== LMNB2 Lamin B2 in Felis catus [A0A5F5XEX8] ==

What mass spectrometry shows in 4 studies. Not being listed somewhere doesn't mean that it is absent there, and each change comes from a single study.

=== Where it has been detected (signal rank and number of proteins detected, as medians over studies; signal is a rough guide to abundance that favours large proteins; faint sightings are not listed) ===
• brain  rank 240 of 1300 (1 study)
• renal cortex  rank 480 of 2600 (1 study)
• renal medulla  rank 670 of 2400 (1 study)
• skeletal muscle  rank 850 of 2100 (1 study)
• connective tissue  rank 970 of 1800 (1 study)
• oocytes  rank 1600 of 3200 (1 study)